# Homo sapiens DDX56 – Probable ATP-dependent RNA helicase DDX56 (entries 1 to 253 of 759)

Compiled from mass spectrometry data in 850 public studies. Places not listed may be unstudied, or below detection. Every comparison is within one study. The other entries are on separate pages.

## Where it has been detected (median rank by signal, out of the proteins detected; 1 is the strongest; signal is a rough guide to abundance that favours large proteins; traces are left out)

* Flp-In T-REx 293 cells — no. 470 of 8300 (1 study)
* MD55A3 cells — no. 800 of 7700 (1 study)
* CHP-212 cells — no. 430 of 1900 (1 study)
* KYSE-270 cells — no. 960 of 8300 (1 study)
* cancer cell lines — no. 980 of 6900 (2 studies, 730 to 1200)
* T-REx-293 cells — no. 1000 of 7100 (2 studies, 870 to 1200)
* pancreatic cancer cells — no. 980 of 6300 (3 studies, 920 to 3100)
* SNU-C5 cells (Homo sapiens with Escherichia coli) — no. 1200 of 9100 (1 study)
* RCC4 cells — no. 1000 of 6300 (1 study)
* SCaBER cells — no. 970 of 5400 (1 study)
* Huh7 cells (Homo sapiens with MERS coronavirus) — no. 1100 of 6900 (1 study)
* A549 cells (Homo sapiens with Simian adenovirus Y25 with Severe acute respiratory syndrome coronavirus 2) — no. 1100 of 6400 (1 study)
* A549 cells (Homo sapiens with Human adenovirus C serotype 5) — no. 1000 of 5600 (1 study)
* PSN1 cells — no. 1300 of 8900 (1 study)
* RMG-1 cells — no. 730 of 2500 (1 study)
* SU.86.86 cells — no. 1300 of 7900 (1 study)
* SNU-C5 cells — no. 1300 of 8000 (1 study)
* 293T cells (Homo sapiens with Severe acute respiratory syndrome coronavirus 2) — no. 1300 of 7600 (1 study)
* MEL202 R625G-DEG cells — no. 1300 of 7900 (1 study)
* RC-K8 cells — no. 1300 of 7800 (1 study)
* embryonic stem cells — no. 1300 of 7100 (6 studies, 910 to 2600)
* OV231 cells — no. 1300 of 7200 (1 study)
* giant cell tumor of bone cells — no. 1300 of 7000 (1 study)
* LS180 cells — no. 1600 of 11000 (1 study)
* HEK293 Flp-In cells — no. 1400 of 8400 (1 study)
* 1321N1 cells — no. 1600 of 11000 (1 study)
* iPSC-derived cardiomyocytes — no. 1200 of 6200 (3 studies, 990 to 4100)
* U-87 MG cells — no. 1300 of 7400 (3 studies, 840 to 2000)
* T2 cells — no. 1100 of 4700 (1 study)
* osteosarcoma cells — no. 1300 of 7100 (1 study)
* HEK293T cells (Homo sapiens with Human immunodeficiency virus 1) — no. 450 of 800 (1 study)
* N/TERT-1 keratinocytes — no. 1300 of 6900 (1 study)
* Flp-In 293 cells — no. 1400 of 7700 (1 study)
* KM12 cells — no. 1200 of 5500 (2 studies, 660 to 1700)
* OCI-Ly1 cells — no. 1400 of 7900 (1 study)
* low-grade serous ovarian cancer cells — no. 940 of 3400 (1 study)
* PLB-985 cells — no. 1300 of 5900 (1 study)
* HEK293T cells (Homo sapiens with Human immunodeficiency virus 2) — no. 490 of 890 (1 study)
* HL-60 cells — no. 1200 of 5400 (5 studies, 700 to 1700)
* A431 cells — no. 1500 of 8000 (2 studies, 950 to 2000)
* CD4+ T cells — no. 1500 of 7700 (2 studies, 730 to 2200)
* NCI-H929 cells — no. 1500 of 8500 (1 study)
* VM-Cub-1 cells — no. 830 of 2400 (1 study)
* SD-1 cells — no. 1300 of 5700 (1 study)
* NCI-H1568 cells — no. 1400 of 7200 (1 study)
* Huh7 cells (Homo sapiens with Severe acute respiratory syndrome coronavirus 2) — no. 1300 of 5900 (2 studies)
* trophectoderm-like cells — no. 1600 of 8600 (1 study)
* BLM cells — no. 1500 of 7700 (1 study)
* SK-MEL-28 cells — no. 1400 of 7000 (2 studies, 1100 to 1800)
* SW480 cells — no. 1400 of 6700 (8 studies, middle half 1200 to 1700)
* JeKo-1 cells — no. 1300 of 5500 (1 study)
* memory T cells — no. 1300 of 5500 (1 study)
* U1 cells (Homo sapiens with Human immunodeficiency virus 1) — no. 1400 of 6400 (1 study)
* 293T cells — no. 1300 of 5400 (2 studies, 1200 to 1400)
* MelJuSo cells — no. 1300 of 5000 (2 studies, 1200 to 1300)
* 1411H cells — no. 820 of 2100 (1 study)
* OMM2.3 cells — no. 1000 of 3300 (1 study)
* intestine — no. 940 of 2600 (1 study)
* induced pluripotent stem cells — no. 1600 of 7500 (16 studies, middle half 1300 to 2100)
* RKO cells — no. 1400 of 5600 (8 studies, middle half 1200 to 2000)
* HEK293 cells — no. 1500 of 6200 (42 studies, middle half 1200 to 2100)
* SK-MEL-2 cells — no. 1600 of 6600 (1 study)
* ERα-CALUX cells — no. 1300 of 4700 (1 study)
* GP2d cells — no. 1500 of 6200 (1 study)
* SW1990 cells — no. 1600 of 7000 (1 study)
* HSC-6 cells — no. 1100 of 3200 (1 study)
* SIG-M5 cells — no. 1500 of 5800 (1 study)
* prostate cancer cells — no. 1700 of 7100 (3 studies, 1200 to 2300)
* Calu-3 cells — no. 1700 of 7400 (2 studies, 1100 to 2300)
* NCI-H23 cells — no. 1500 of 5400 (2 studies, 1000 to 1900)
* cultured breast cell line — no. 1600 of 6900 (1 study)
* H1299 cells — no. 1500 of 5900 (2 studies, 890 to 2100)
* LS1034 cells — no. 1800 of 7900 (1 study)
* ACH-3P cells — no. 1000 of 2600 (1 study)
* MIA PaCa-2 cells — no. 1600 of 6100 (9 studies, middle half 1300 to 1800)
* naive pluripotent stem cells — no. 1300 of 4300 (1 study)
* bone marrow mesenchymal stem cells — no. 1700 of 7100 (1 study)
* HCT116 cells — no. 1500 of 5700 (29 studies, middle half 1300 to 1800)
* SK-N-BE(2) cells — no. 1500 of 5600 (1 study)
* bone marrow plasma cells — no. 1600 of 5900 (1 study)
* SK-MEL-147 cells — no. 1800 of 8000 (1 study)
* gastric cancer cell lines — no. 1800 of 7500 (1 study)
* HD-MB03 cells — no. 1300 of 4300 (2 studies, 1100 to 1600)
* Hep3B2.1-7 cells — no. 1700 of 6600 (1 study)
* A375 cells — no. 1600 of 6000 (13 studies, middle half 1100 to 1900)
* Huh7 cells — no. 1800 of 7300 (10 studies, middle half 1600 to 2200)
* BT-20 cells — no. 1900 of 8100 (1 study)
* SUM159PT cells — no. 1600 of 5600 (5 studies, 780 to 2600)
* bladder cancer cell lines — no. 1500 of 4900 (1 study)
* VL-17A cells — no. 1600 of 6100 (1 study)
* SK-N-BE(2) cells (Homo sapiens with Human alphaherpesvirus 3) — no. 1600 of 5600 (1 study)
* A2780 cells — no. 1800 of 7300 (3 studies, 1600 to 1800)
* HEL92.1.7 cells — no. 1600 of 5800 (1 study)
* KCNR cells — no. 2000 of 8700 (1 study)
* SNU-423 cells — no. 1700 of 6600 (1 study)
* TEX cells — no. 1800 of 6800 (1 study)
* DU145 cells — no. 1700 of 6200 (2 studies, 1600 to 1700)
* HCT-15 cells — no. 1600 of 5400 (1 study)
* HepG2 cells — no. 1700 of 6400 (18 studies, middle half 1600 to 2300)
* HFFF2 cells (Homo sapiens with Human betaherpesvirus 5) — no. 1800 of 6800 (1 study)
* iPSC-derived macrophages — no. 2100 of 9100 (1 study)
* SF188 cells — no. 1200 of 2800 (1 study)
* OE33 cells — no. 1500 of 4600 (2 studies, 1400 to 1500)
* T cells — no. 1400 of 4000 (3 studies, 1300 to 3200)
* SCC-25 cells — no. 1300 of 3300 (1 study)
* Caco-2 cells (Homo sapiens with Severe acute respiratory syndrome coronavirus 2) — no. 1600 of 5100 (4 studies, 1200 to 2300)
* colorectal cancer organoids — no. 1800 of 6200 (3 studies, 1500 to 2900)
* SW1463 cells — no. 2100 of 8600 (1 study)
* U937 cells — no. 1600 of 5400 (6 studies, 220 to 1900)
* fibroblasts (Homo sapiens with Human betaherpesvirus 5) — no. 1900 of 6900 (1 study)
* prostate tumor orthograft (Homo sapiens with Mus musculus) — no. 1200 of 3000 (1 study)
* MDA-MB-435 cells — no. 1000 of 2000 (1 study)
* OCI-AML2 cells — no. 1600 of 5200 (2 studies, 1400 to 1900)
* MM6 cells — no. 1700 of 5900 (1 study)
* iPSC-derived cardiac cells — no. 1900 of 6800 (1 study)
* Huh7 cells (Homo sapiens with SARS coronavirus) — no. 1800 of 6500 (1 study)
* A549-hACE2 cells (Homo sapiens with Severe acute respiratory syndrome coronavirus 2) — no. 1900 of 6700 (1 study)
* naive T cells — no. 1700 of 5400 (1 study)
* HaCaT cells — no. 1700 of 5800 (5 studies, 880 to 2700)
* SKM-1 cells — no. 1800 of 6000 (1 study)
* MO3.13 cells — no. 1100 of 2400 (2 studies)
* HT-29 cells — no. 2000 of 7500 (5 studies, 1400 to 2400)
* HaCaT cells (Homo sapiens with Human alphaherpesvirus 1) — no. 1700 of 5800 (1 study)
* NCH82 cells — no. 1200 of 2600 (1 study)
* RPMI-8226 cells — no. 1800 of 6200 (2 studies, 1400 to 2200)
* A375R cells — no. 1700 of 5600 (1 study)
* K029A cells — no. 1900 of 6600 (1 study)
* OVCAR-3 cells — no. 2100 of 8700 (2 studies, 2000 to 2300)
* MDA-MB-468 cells — no. 1800 of 6200 (4 studies, 1500 to 2100)
* SH-SY5Y cells — no. 2000 of 7500 (12 studies, middle half 1700 to 2200)
* A549-ACE2 cells — no. 1700 of 5700 (3 studies, 1100 to 2100)
* A549-hACE2 cells — no. 1900 of 6700 (1 study)
* ES-2 cells — no. 1600 of 4800 (1 study)
* SK-N-BE(2)-C cells — no. 1600 of 4700 (1 study)
* SW620 cells — no. 1900 of 6500 (5 studies, 1100 to 2100)
* imBMEP-A cells — no. 1400 of 3500 (1 study)
* KG-1 cells — no. 1800 of 6000 (1 study)
* cultured cancer cells — no. 2200 of 8300 (1 study)
* MEG-01 cells — no. 2000 of 7300 (2 studies, 1700 to 2400)
* HAP1 cells — no. 2000 of 7100 (11 studies, middle half 1700 to 2500)
* NB4 cells — no. 1800 of 6000 (1 study)
* T24 cells — no. 1800 of 5700 (3 studies, 600 to 3100)
* A549 cells — no. 1900 of 6500 (24 studies, middle half 1700 to 2200)
* NLF cells — no. 1400 of 3600 (1 study)
* TIG-3 cells — no. 1900 of 6700 (1 study)
* MAST109 cells — no. 2200 of 8700 (1 study)
* Mast97 cells — no. 2200 of 8700 (1 study)
* OCI-AML5 cells — no. 1800 of 5900 (1 study)
* JHOC-5 cells — no. 2000 of 6900 (2 studies, 1900 to 2100)
* ME-1 cells — no. 1800 of 5800 (1 study)
* HEK293T cells — no. 1800 of 5400 (39 studies, middle half 1200 to 2100)
* LN-229 cells — no. 1300 of 2900 (1 study)
* UM-UC-3 cells — no. 1700 of 5200 (1 study)
* DKFZ-BT66 cells — no. 1800 of 5700 (1 study)
* RS4;11 cells — no. 1800 of 5800 (1 study)
* IGROV1 cells — no. 1700 of 5200 (1 study)
* neural stem cells — no. 2200 of 8400 (2 studies, 1800 to 2600)
* diffuse intrinsic pontine glioma cells — no. 1200 of 2600 (1 study)
* HFFF-TERT fibroblasts (Homo sapiens with Human betaherpesvirus 5) — no. 2000 of 7000 (2 studies, 1500 to 2600)
* JJN-3 cells — no. 2200 of 8400 (1 study)
* LNCaP AI cells — no. 2000 of 6700 (1 study)
* H4 cells — no. 1700 of 5100 (1 study)
* BEAS-2B cells — no. 1800 of 5100 (2 studies, 1500 to 2000)
* fibroblasts (Homo sapiens with Murine respirovirus) — no. 2100 of 7300 (1 study)
* LM3 cells — no. 1800 of 5300 (1 study)
* glioblastoma cells — no. 1800 of 5400 (2 studies, 1800 to 1900)
* embryoid bodies — no. 2100 of 7200 (1 study)
* LS174T cells — no. 1700 of 4700 (2 studies, 1600 to 1800)
* A549 cells (Homo sapiens with Influenza A virus) — no. 2100 of 7100 (4 studies, 1200 to 2300)
* urothelial cells (Homo sapiens with BK polyomavirus) — no. 2100 of 7500 (1 study)
* BE(2)-C cells — no. 1800 of 5400 (2 studies, 1600 to 2000)
* EOL-1 cells — no. 1900 of 5900 (1 study)
* SK-BR-3 cells — no. 1800 of 5600 (3 studies, 1700 to 3600)
* T47D cells — no. 1900 of 5900 (3 studies, 1800 to 2700)
* PL-21 cells — no. 1900 of 5700 (1 study)
* H460 cells — no. 1700 of 4800 (2 studies, 1100 to 2400)
* cholangiocytes — no. 2200 of 7500 (1 study)
* ML-2 cells — no. 1900 of 5800 (1 study)
* hematopoietic stem cells — no. 1500 of 3500 (1 study)
* D283 Med cells — no. 2400 of 9600 (1 study)
* U2OS cells — no. 1800 of 5200 (18 studies, middle half 1300 to 2100)
* C3A cells — no. 1500 of 3400 (1 study)
* H441 cells — no. 2200 of 7600 (3 studies, 1500 to 2300)
* Jurkat cells — no. 2000 of 6500 (13 studies, middle half 1700 to 2500)
* NCI-H660 cells — no. 2500 of 9500 (1 study)
* colon cancer cells — no. 2000 of 6100 (1 study)
* MCF10A cells — no. 2100 of 6800 (6 studies, 1900 to 3100)
* LM2 cells — no. 2200 of 7400 (1 study)
* neuroblastoma cells — no. 1600 of 3800 (1 study)
* LUHMES cells — no. 1800 of 4700 (2 studies, 1400 to 2100)
* HPAC cells — no. 2000 of 6100 (1 study)
* MCF-7 cells — no. 2100 of 6400 (19 studies, middle half 1700 to 2500)
* HFFF2 cells — no. 2100 of 6700 (1 study)
* NCI-H2030 cells — no. 1900 of 5600 (2 studies, 1900 to 2000)
* T-ALL cells — no. 2200 of 7500 (1 study)
* urothelial cells — no. 2200 of 7500 (1 study)
* UT-7 cells — no. 2000 of 5900 (1 study)
* HT-1080 cells — no. 1800 of 5000 (5 studies, 1400 to 2400)
* 451Lu cells — no. 1600 of 4000 (1 study)
* K562 cells — no. 2000 of 6200 (20 studies, middle half 1300 to 2400)
* tumor pericytes — no. 2000 of 5600 (1 study)
* A673 cells — no. 2000 of 5900 (2 studies, 1400 to 2600)
* CHLA-266 cells — no. 1400 of 2700 (1 study)
* NCI-H1975 cells — no. 2300 of 7900 (1 study)
* stem cell-derived cerebral organoids — no. 2000 of 5600 (1 study)
* RD cells — no. 2300 of 7700 (2 studies, 2200 to 2500)
* BxPC-3 cells — no. 1500 of 3400 (2 studies)
* DLD-1 cells — no. 1700 of 4200 (8 studies, middle half 1500 to 1800)
* WM-266-4 cells — no. 1300 of 2500 (1 study)
* Huh1 cells — no. 2000 of 5900 (2 studies, 1900 to 2200)
* CD8+ CAR-T cells — no. 2100 of 6400 (1 study)
* NCI-H1650 cells — no. 1500 of 3300 (1 study)
* SK-MEL-239 cells — no. 1800 of 4700 (1 study)
* keratinocytes — no. 1700 of 4300 (3 studies, 1700 to 2200)
* Panc-1 cells — no. 2200 of 6600 (5 studies, 1600 to 2600)
* KG-1a cells — no. 2100 of 6000 (1 study)
* neural progenitor cells — no. 2300 of 7300 (3 studies, 1500 to 3300)
* cervical squamous cell carcinoma cells — no. 2100 of 6300 (1 study)
* pluripotent stem cells — no. 2000 of 5600 (1 study)
* Ewing sarcoma cells — no. 2300 of 7300 (1 study)
* DKFZ-BT40 cells — no. 2000 of 5600 (1 study)
* HMy2.C1R cells — no. 2400 of 7700 (1 study)
* SCC13 cells — no. 1800 of 4400 (1 study)
* BJ-5ta cells — no. 2200 of 6400 (1 study)
* KBM-7 cells — no. 2400 of 7500 (1 study)
* proximal tubular epithelial cells — no. 2200 of 6400 (1 study)
* Calu-3 cells (Homo sapiens with Severe acute respiratory syndrome coronavirus 2) — no. 2300 of 7400 (4 studies, 1800 to 2400)
* SW48 cells — no. 1600 of 3400 (1 study)
* MDA-MB-231 cells — no. 1900 of 5000 (26 studies, middle half 1600 to 2300)
* PEO1 cells — no. 2200 of 6300 (1 study)
* CuFi-5 cells — no. 1700 of 3700 (1 study)
* fibroblasts — no. 2300 of 7000 (4 studies, 1500 to 2700)
* A549-ACE2 cells (Homo sapiens with Severe acute respiratory syndrome coronavirus 2) — no. 2100 of 5700 (3 studies, 1100 to 2200)
* CD4+ CAR-T cells — no. 2000 of 5100 (1 study)
* SET-2 cells — no. 2100 of 5900 (1 study)
* LP-1 cells — no. 2500 of 8100 (1 study)
* HPNE cells — no. 2000 of 4900 (1 study)
* SKOV3-IP1 cells — no. 2200 of 6300 (1 study)
* HFFF-TERT fibroblasts (Homo sapiens with human cytomegalovirus) — no. 2100 of 5800 (1 study)
* VCaP cells — no. 2200 of 6300 (2 studies, 1800 to 2700)
* H9 embryonic stem cells — no. 1900 of 4600 (1 study)
* EA.hy926 cells — no. 2500 of 7900 (2 studies, 2200 to 2800)
* A549-ACE2 cells (Homo sapiens with Severe acute respiratory syndrome-related coronavirus) — no. 2100 of 5700 (1 study)
* MCF7 and T47D cells — no. 2400 of 7400 (1 study)
* fibroblasts (Homo sapiens with human cytomegalovirus) — no. 2300 of 6600 (1 study)
* Expi293F cells — no. 1600 of 3400 (1 study)
* Mono-Mac-6 cells — no. 2200 of 6000 (1 study)
* QBI-293 cells — no. 2300 of 7000 (1 study)
* GAMG cells — no. 2300 of 7000 (2 studies, 1600 to 3000)
* OPM-2 cells — no. 2500 of 8100 (1 study)
* iPSC-derived myoblasts — no. 2100 of 5700 (1 study)
* HUVEC-CS cells — no. 2200 of 5900 (1 study)
* MM.1S cells — no. 2100 of 5600 (8 studies, middle half 1600 to 2900)